# Mus musculus Arg2 Arginase-2, mitochondrial [O08691]

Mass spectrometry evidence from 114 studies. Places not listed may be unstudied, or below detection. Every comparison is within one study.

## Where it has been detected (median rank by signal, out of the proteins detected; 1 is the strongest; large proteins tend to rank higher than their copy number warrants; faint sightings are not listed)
late 1-cell embryo [no. 100 of 5200 (2 studies, 99 to 110)]
late 2-cell embryo [no. 110 of 5200 (2 studies, 100 to 110)]
MII oocytes [no. 150 of 3800 (4 studies, 100 to 260)]
small intestine [no. 200 of 5200 (3 studies, 120 to 260)]
full-grown oocytes [no. 190 of 3200 (2 studies, 190 to 200)]
small intestine epithelium [no. 240 of 4200 (2 studies, 190 to 290)]
jejunum [no. 250 of 4500 (4 studies, 47 to 730)]
8-cell embryo [no. 170 of 1900 (4 studies, 110 to 210)]
oocytes and preimplantation embryos [no. 200 of 2600 (1 study)]
1-cell embryo [no. 180 of 2000 (2 studies, 170 to 180)]
4-cell embryo [no. 170 of 1700 (4 studies, 100 to 190)]
germinal vesicle oocytes [no. 260 of 3800 (2 studies, 180 to 340)]
2-cell embryo [no. 190 of 1800 (2 studies, 180 to 190)]
intestine [no. 300 of 4500 (3 studies, 190 to 300)]
metaphase II oocytes [no. 200 of 1600 (1 study)]
morula [no. 270 of 2400 (4 studies, 110 to 300)]
intestinal juice [no. 120 of 360 (1 study)]
blastocyst [no. 500 of 4200 (5 studies, 230 to 1300)]
oocytes [no. 360 of 2000 (6 studies, 110 to 800)]
intestinal villus [no. 290 of 1000 (1 study)]
large intestine [no. 930 of 7300 (1 study)]
intestinal epithelial cells [no. 1000 of 7300 (1 study)]
sperm [no. 1100 of 4200 (3 studies, 1100 to 2100)]
ileum [no. 760 of 1600 (3 studies, 750 to 1500)]
mini-oocytes [no. 1500 of 6000 (1 study)]
kidney (Mus musculus with Mouse kidney parvovirus) [no. 910 of 2100 (1 study)]
prostate [no. 1300 of 3100 (2 studies, 1100 to 1400)]
kidney [no. 1800 of 5700 (19 studies, middle half 1700 to 2600)]
Hepa 1-6 cells [no. 2100 of 7800 (1 study)]
subcutaneous white adipose tissue [no. 1900 of 6100 (1 study)]
lung neutrophils [no. 1800 of 4000 (2 studies, 930 to 2600)]
spinal cord macrophages [no. 2700 of 8400 (1 study)]
pancreas [no. 2600 of 7400 (2 studies, 2200 to 3000)]
cecum [no. 2200 of 4200 (1 study)]
bone marrow neutrophils [no. 2200 of 4100 (2 studies, 1400 to 3000)]
bone marrow-derived macrophages [no. 2400 of 5000 (2 studies, 870 to 3900)]
bone marrow-derived dendritic cells (Mus musculus with Murine coronavirus) [no. 1800 of 2600 (1 study)]
stomach [no. 3100 of 7400 (2 studies, 1100 to 5100)]
gonadal adipose tissue [no. 2900 of 6400 (1 study)]
lung [no. 3000 of 6300 (9 studies, middle half 2700 to 3400)]
intestinal crypts [no. 2400 of 4100 (1 study)]
skeletal muscle [no. 2600 of 4600 (1 study)]
ovary [no. 3700 of 7900 (1 study)]
colon epithelial cells [no. 3200 of 5800 (2 studies, 2700 to 3700)]
Paneth cells [no. 2900 of 4600 (1 study)]
cortical neurons [no. 3700 of 6900 (3 studies, 3000 to 4400)]
proximal colon [no. 3800 of 5900 (1 study)]
hippocampus [no. 4200 of 6600 (2 studies, 3600 to 4900)]
kidney tubules [no. 4200 of 6600 (1 study)]
primary neurons [no. 5100 of 9200 (1 study)]
neuroblastoma tumor [no. 5100 of 8200 (2 studies, 3400 to 6800)]
retina [no. 5100 of 7700 (1 study)]
colon [no. 5400 of 8200 (2 studies, 5200 to 5600)]
hippocampal neurons [no. 5400 of 8000 (1 study)]

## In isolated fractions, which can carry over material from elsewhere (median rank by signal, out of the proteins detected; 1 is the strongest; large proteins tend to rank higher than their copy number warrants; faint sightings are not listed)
small intestine, extracellular vesicles [no. 130 of 900 (1 study)]
intestinal organoids, mitochondria [no. 260 of 2700 (1 study)]
kidney, extracted fraction [no. 370 of 2300 (1 study)]
kidney, mitochondria [no. 330 of 1600 (1 study)]
kidney tubular epithelial cells, mitochondria [no. 310 of 1400 (1 study)]

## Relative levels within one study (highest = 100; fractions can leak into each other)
germinal vesicle oocytes 100, 1-cell embryo 100, metaphase II oocytes 93, 2-cell embryo 93, down to blastocyst 41
intestinal villus 100, intestinal smooth muscle 35, intestinal crypt (Paneth cell-enriched) 16
kidney 100, lung 30
4-cell embryo 100, late 2-cell embryo 93, morula 88, late 1-cell embryo 82, down to blastocyst 34
small intestine 100, large intestine 27, kidney 25, stomach 23, down to bone marrow 4
fractions of 4T1 cells: 2800 g pellet 100, small extracellular vesicles 48, blebbisomes 42, motile vesicles 42, down to large extracellular vesicles 25

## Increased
methyl beta-cyclodextrin (6 h) vs vehicle, in membrane fraction of bone marrow cells from INR leukemic mice cultured ex vivo: 1.6× (n=3)
methyl beta-cyclodextrin (24 h) vs vehicle, in membrane fraction of bone marrow cells from INR leukemic mice cultured ex vivo: 1.6× (n=3)
LPS (24 h) vs untreated, wild type, in bone marrow-derived macrophages from mice: 52× (n=3)
LPS (48 h) vs untreated, wild type, in bone marrow-derived macrophages from mice: 43× (n=3)
ZNG1 mutant vs wild type, both with Beng50, in cultured mouse cells with mutant ZNG1 vs cultured mouse cells with wild-type ZNG1: 1.7× (n=4)
spared nerve injury vs sham, 7 days after surgery, in L3-5 dorsal root ganglia of 4-week-old male mice: 1.7× (n=6)
spared nerve injury vs sham, 7 days after surgery, in L3-5 dorsal root ganglia of 12-week-old female mice: 1.9× (n=6)
spared nerve injury vs sham, 7 days after surgery, in L3-5 dorsal root ganglia of 12-week-old male mice: 1.8× (n=6)
spared nerve injury vs sham, 10 days after surgery, in L3-5 dorsal root ganglia of 4-week-old male mice: 1.9× (n=6); this study has 6 more such comparisons
6-AN/Cys@ZIF-8 (24 h) vs untreated, in mouse Hepa1-6 hepatoma cells: 1.5× (n=4)
LPS (24 h) vs untreated, in wild type cells, in immortalized adult-derived mouse microglial (IMG) cells: 5.1× (n=3)
LPS (24 h) vs untreated, in Kdm5b knockout cells, in immortalized adult-derived mouse microglial (IMG) cells: 6× (n=3)
wild-type Citrobacter rodentium infection vs uninfected, in intestinal epithelial cells isolated from the colon of mice: 2.1× (n=2)
differentiated enterocyte-like state (Wnt inhibition with IWP-2) vs crypt-like state (Wnt stimulation with CHIR99021), in mini-gut organoids grown from mouse Lgr5+ intestinal stem cells in Matrigel: 140× (n=3)
differentiated (Wnt inhibition, IWP-2) vs crypt-like (Wnt stimulation, CHIR99021), in mini-gut organoids grown in Matrigel from mouse Lgr5+ intestinal stem cells: 140× (n=3)
4 weeks vs 1 week of age, in kidney of C57BL/6J mice: 4.5× (n=10)
sepsis-associated acute kidney injury vs sepsis without kidney injury, both 24 h after LPS, in kidney of adult male C57BL/6 mice: 23× (n=6)
ischemia-reperfusion injury vs sham, both on control diet, in kidney of male mice: 3.7× (n=3)
ischemia-reperfusion injury vs sham, both on methionine-deprived diet, in kidney of male mice: 2.6× (n=3)
liver-specific Lonp1 knockout vs wild type, in liver of mice: quantified only in Lonp1 knockout (n=3)
LPS plus insulin vs saline control, in lung of adult male C57BL/6 mice: quantified only in LPS + insulin (n=3)
bleomycin-induced fibrosis at day 28 vs healthy day 0, in lung tissue of mice: 2.4× (n=4)
postnatal day 5 vs day 2, in oocytes isolated from mouse ovaries: 4× (n=6)
postnatal day 15 vs day 10, in oocytes isolated from mouse ovaries: 2.1× (n=6)
IFN-γ and LPS (24 h) vs untreated, in mouse RAW264.7 macrophage cell line: 12× (n=3, technical repeats)
dietary restriction vs ad libitum feeding, in small intestinal crypts of young mice: 1.7× (n=4)

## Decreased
blastocyst vs full-grown oocyte, in blastocysts from C57BL/6J female x PWK/PhJ male mice, cultured in vitro from 8-cell embryos vs full-grown oocytes of C57BL/6J female mice: 3.3× (n=2)
mTOR inhibitor (5 days) vs normal E4.5, in single pre-implantation mouse embryos: 2.1× (n=4)
4 weeks vs 1 week of age, in brain of C57BL/6J mice: 3.6× (n=9)
wild-type C. rodentium-attached cells (6 dpi) vs uninfected, in EpCAM+ colonic epithelial cells sorted from distal colon of C57BL/6 mice: 3.7× (n=3)
CRM12 C. rodentium-attached cells (6 dpi) vs uninfected, in EpCAM+ colonic epithelial cells sorted from distal colon of C57BL/6 mice: 3.2× (n=3)
Hpb infection (day 14) vs naive, in mast cell ST2 cKO mice, in duodenum of adult MCPT5Cre x ST2f/f mast cell ST2 conditional knockout mice: 2.7× (n=4)
CMTR1 conditional knockout (Emx1-Cre) vs wild type, in hippocampus of 10-week-old male mice: 1.4× (n=4)
4F mini-oocytes (day 21) vs in vivo fully grown oocytes, in oocyte-like cells (mini-oocytes) induced in culture from mouse embryonic stem cells vs fully grown oocytes collected from ovaries of mice: 14× (n=3)
8F mini-oocytes (day 21) vs in vivo fully grown oocytes, in oocyte-like cells (mini-oocytes) induced in culture from mouse embryonic stem cells vs fully grown oocytes collected from ovaries of mice: 14× (n=3)

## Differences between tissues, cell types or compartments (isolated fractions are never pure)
distal vs proximal colon epithelium, in Mus musculus: quantified only in proximal colon (n=4)
crypt region (Paneth cell-enriched) vs villi, in laser-capture microdissected regions of mouse small intestine: 6.2× lower (n=3)
villi vs crypts, both pair-fed, in Mus musculus: 5× higher (n=7)
kidney vs brain, in Mus musculus: 3.2× higher (n=2)
kidney vs liver, ZT4, in Mus musculus nuclear extract: quantified only in Kidney ZT4 (n=3)
Lgr5-high cells vs Lgr5-low cells, in Mus musculus: 4.1× lower (n=12)
lung vs kidney, in Mus musculus: 3.7× lower (n=3)
epithelial cell-enriched fraction vs whole jejunum tissue, in Mus musculus: 3.1× higher (n=9)